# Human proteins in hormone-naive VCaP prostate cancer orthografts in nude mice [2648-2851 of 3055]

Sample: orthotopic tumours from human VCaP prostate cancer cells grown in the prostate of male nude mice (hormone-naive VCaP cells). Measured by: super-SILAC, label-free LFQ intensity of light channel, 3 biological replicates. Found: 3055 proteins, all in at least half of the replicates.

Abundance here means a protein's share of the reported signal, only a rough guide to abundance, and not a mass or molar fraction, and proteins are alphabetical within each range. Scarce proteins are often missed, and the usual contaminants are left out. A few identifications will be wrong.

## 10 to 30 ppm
ABRACL (Costars family protein ABRACL); ABT1 (Activator of basal transcription 1); ACAD10 (Acyl-CoA dehydrogenase family member 10); ADGRG6 (Adhesion G-protein coupled receptor G6); AKT1S1 (Proline-rich AKT1 substrate 1); AMPD2 (AMP deaminase 2); ANAPC5 (Anaphase-promoting complex subunit 5); ANKRD10 (Ankyrin repeat domain-containing protein 10); AR (Androgen receptor); ARG2 (Arginase-2, mitochondrial); ARIH2 (E3 ubiquitin-protein ligase ARIH2); ATRN (Attractin); BLOC1S6 (Biogenesis of lysosome-related organelles complex 1 subunit 6); BSPRY (B box and SPRY domain-containing protein); C1orf122 (Uncharacterized protein C1orf122).
C2orf76 (UPF0538 protein C2orf76); C5orf22 (UPF0489 protein C5orf22); C5orf24 (UPF0461 protein C5orf24); CBX8 (Chromobox protein homolog 8); CCDC186 (Coiled-coil domain-containing protein 186); CCDC90B (Coiled-coil domain-containing protein 90B, mitochondrial); CDCA5 (Sororin); CDK12 (Cyclin-dependent kinase 12); CDK5RAP2 (CDK5 regulatory subunit-associated protein 2); CENPH (Centromere protein H); CFDP1 (Craniofacial development protein 1); CHCHD1 (Small ribosomal subunit protein mS37); CHD2 (Chromodomain-helicase-DNA-binding protein 2); CHKA (Choline kinase alpha); CLPP (ATP-dependent Clp protease proteolytic subunit, mitochondrial).
CNNM4 (Metal transporter CNNM4); CNST (Consortin); CROCC (Rootletin); CRTAP (Cartilage-associated protein); CTBS (Di-N-acetylchitobiase); DENND4C (DENN domain-containing protein 4C); DHRS11 (Dehydrogenase/reductase SDR family member 11); ECHDC1 (Ethylmalonyl-CoA decarboxylase); ECHDC3 (Enoyl-CoA hydratase domain-containing protein 3, mitochondrial); ELOVL1 (Very long chain fatty acid elongase 1); ELP4 (Elongator complex protein 4); ENPP4 (Bis(5'-adenosyl)-triphosphatase ENPP4); EPDR1 (Mammalian ependymin-related protein 1); EPN1 (Epsin-1); ERI1 (3'-5' exoribonuclease 1).
EXOC1 (Exocyst complex component 1); FAM118B (Protein FAM118B); FAM98A (Protein FAM98A); FBXO7 (F-box only protein 7); FBXW9 (F-box/WD repeat-containing protein 9); FLII (Protein flightless-1 homolog); FRK (Tyrosine-protein kinase FRK); GCC1 (GRIP and coiled-coil domain-containing protein 1); GCSH (Glycine cleavage system H protein, mitochondrial); GLUL (Glutamine synthetase); GRIPAP1 (GRIP1-associated protein 1); GTF2H3 (General transcription factor IIH subunit 3); GXYLT1 (Glucoside xylosyltransferase 1); HAUS3 (HAUS augmin-like complex subunit 3); HMMR (Hyaluronan mediated motility receptor).
HPCAL1 (Hippocalcin-like protein 1); HSBP1 (Heat shock factor-binding protein 1); HSPBP1 (Hsp70-binding protein 1); ING1 (Inhibitor of growth protein 1); INTS15 (Integrator complex subunit 15); INTS6 (Integrator complex subunit 6); IRAK1 (Interleukin-1 receptor-associated kinase 1); JMJD6 (Bifunctional arginine demethylase and lysyl-hydroxylase JMJD6); KBTBD11 (Kelch repeat and BTB domain-containing protein 11); KMT2A (Histone-lysine N-methyltransferase 2A); KRI1 (Protein KRI1 homolog); LHPP (Phospholysine phosphohistidine inorganic pyrophosphate phosphatase); LYN (Tyrosine-protein kinase Lyn); MAEA (E3 ubiquitin-protein transferase MAEA); MAN2B1 (Lysosomal alpha-mannosidase).
MAP7D1 (MAP7 domain-containing protein 1); MED1 (Mediator of RNA polymerase II transcription subunit 1); MED15 (Mediator of RNA polymerase II transcription subunit 15); MID1 (E3 ubiquitin-protein ligase Midline-1); MLYCD (Malonyl-CoA decarboxylase, mitochondrial); MPRIP (Myosin phosphatase Rho-interacting protein); MRNIP (MRN complex-interacting protein); MRPL22 (Large ribosomal subunit protein uL22m); MRPL55 (Large ribosomal subunit protein mL55); MTERF4 (Transcription termination factor 4, mitochondrial); MTMR9 (Myotubularin-related protein 9); MTUS1 (Microtubule-associated tumor suppressor 1); MYD88 (Myeloid differentiation primary response protein MyD88); MYEF2 (Myelin expression factor 2); NCKAP1 (Nck-associated protein 1).
NEK7 (Serine/threonine-protein kinase Nek7); NHERF2 (Na(+)/H(+) exchange regulatory cofactor NHE-RF2); NHSL3 (NHS-like protein 3); NME7 (Nucleoside diphosphate kinase homolog 7); NMRAL1 (NmrA-like family domain-containing protein 1); NOP16 (Nucleolar protein 16); NPC2 (NPC intracellular cholesterol transporter 2); NPTN (Neuroplastin); NR2C2AP (Nuclear receptor 2C2-associated protein); NUP42 (Nucleoporin NUP42); OGFOD3 (2-oxoglutarate and iron-dependent oxygenase domain-containing protein 3); OMA1 (Metalloendopeptidase OMA1, mitochondrial); P4HTM (Transmembrane prolyl 4-hydroxylase); PARG (Poly(ADP-ribose) glycohydrolase); PAXBP1 (PAX3- and PAX7-binding protein 1).
PBLD (Phenazine biosynthesis-like domain-containing protein); PCIF1 (mRNA (2'-O-methyladenosine-N(6)-)-methyltransferase); PDE4DIP (Myomegalin); PDZRN3 (E3 ubiquitin-protein ligase PDZRN3); PEX5 (Peroxisomal targeting signal 1 receptor); PHC3 (Polyhomeotic-like protein 3); PHKA1 (Phosphorylase b kinase regulatory subunit alpha, skeletal muscle isoform); PIGX (GPI alpha-1,4-mannosyltransferase I, stabilizing subunit); PLS3 (Plastin-3); PMM2 (Phosphomannomutase 2); POLR3E (DNA-directed RNA polymerase III subunit RPC5); POMK (Protein O-mannose kinase); PPP1R2/PPP1R2B (Protein phosphatase inhibitor 2); PPP2R1B (Serine/threonine-protein phosphatase 2A 65 kDa regulatory subunit A beta isoform); PRR12 (Proline-rich protein 12).
PRRC2B (Protein PRRC2B); PRSS8 (Prostasin); PSMC4 (26S proteasome regulatory subunit 6B); PSMD9 (26S proteasome non-ATPase regulatory subunit 9); PTMA (Prothymosin alpha); PUS10 (tRNA pseudouridine synthase Pus10); PUS7L (Pseudouridylate synthase PUS7L); RAI1 (Retinoic acid-induced protein 1); RAPGEF6 (Rap guanine nucleotide exchange factor 6); RBSN (Rabenosyn-5); RDH14 (Retinol dehydrogenase 14); RFX5 (DNA-binding protein RFX5); RICTOR (Rapamycin-insensitive companion of mTOR); RINT1 (RAD50-interacting protein 1); RIPK1 (Receptor-interacting serine/threonine-protein kinase 1).
RNF113A (E3 ubiquitin-protein ligase RNF113A); RPAP2 (Putative RNA polymerase II subunit B1 CTD phosphatase RPAP2); RPIA (Ribose-5-phosphate isomerase); RPP21 (Ribonuclease P protein subunit p21); SELENOS (Selenoprotein S); SFXN4 (Sideroflexin-4); SGPP1 (Sphingosine-1-phosphate phosphatase 1); SI (Sucrase-isomaltase, intestinal); SIRT1 (NAD-dependent protein deacetylase sirtuin-1); SIRT5 (NAD-dependent protein deacylase sirtuin-5, mitochondrial); SLC25A16 (Solute carrier family 25 member 16); SLC44A1 (Choline transporter-like protein 1); SLC9A1 (Sodium/hydrogen exchanger 1); SMAP2 (Stromal membrane-associated protein 2); SPAG5 (Sperm-associated antigen 5).
SPAG7 (Sperm-associated antigen 7); SPEN (Msx2-interacting protein); SPTY2D1 (Protein SPT2 homolog); SQSTM1 (Sequestosome-1); SRP72 (Signal recognition particle subunit SRP72); STAM2 (Signal transducing adapter molecule 2); STK26 (Serine/threonine-protein kinase 26); SUGP1 (SURP and G-patch domain-containing protein 1); SYF2 (Pre-mRNA-splicing factor SYF2); TACC3 (Transforming acidic coiled-coil-containing protein 3); TAF7 (Transcription initiation factor TFIID subunit 7); TANC1 (Protein TANC1); TBC1D10B (TBC1 domain family member 10B); TJP3 (Tight junction protein ZO-3); TK1 (Thymidine kinase, cytosolic).
TMCC3 (Transmembrane and coiled-coil domain protein 3); TMEM106B (Transmembrane protein 106B); TMEM135 (Transmembrane protein 135); TMEM238 (Transmembrane protein 238); TMEM87A (Transmembrane protein 87A); TOM1L2 (TOM1-like protein 2); TRIP12 (E3 ubiquitin-protein ligase TRIP12); TRMT13 (tRNA:m(4)X modification enzyme TRM13 homolog); TTC1 (Tetratricopeptide repeat protein 1); TUT7 (Terminal uridylyltransferase 7); TXLNA (Alpha-taxilin); UBQLN4 (Ubiquilin-4); UEVLD (Ubiquitin-conjugating enzyme E2 variant 3); UQCC1 (Ubiquinol-cytochrome c reductase complex assembly factor 1); USP25 (Ubiquitin carboxyl-terminal hydrolase 25).
VASN (Vasorin); VPS33A (Vacuolar protein sorting-associated protein 33A); WASH3P/WASH2P/WASHC1 (Putative WAS protein family homolog 3); WBP2 (WW domain-binding protein 2); WNK1 (Serine/threonine-protein kinase WNK1); ZBTB21 (Zinc finger and BTB domain-containing protein 21); ZC3H13 (Zinc finger CCCH domain-containing protein 13); ZC3H7A (Zinc finger CCCH domain-containing protein 7A); ZFP37 (Zinc finger protein 37 homolog); ZFYVE19 (Abscission/NoCut checkpoint regulator); ZNF121 (Zinc finger protein 121); ZNF22 (Zinc finger protein 22); ZNF264 (Zinc finger protein 264); ZNF3 (Zinc finger protein 3); ZNF318 (Zinc finger protein 318).
ZNF320 (Zinc finger protein 320); ZNF420 (Zinc finger protein 420); ZNF512 (Zinc finger protein 512); ZNF667 (Zinc finger protein 667); ZNF7 (Zinc finger protein 7); ZNF770 (Zinc finger protein 770); ZNF852 (Zinc finger protein 852); ZNRD2 (Protein ZNRD2); ZSCAN26 (Zinc finger and SCAN domain-containing protein 26).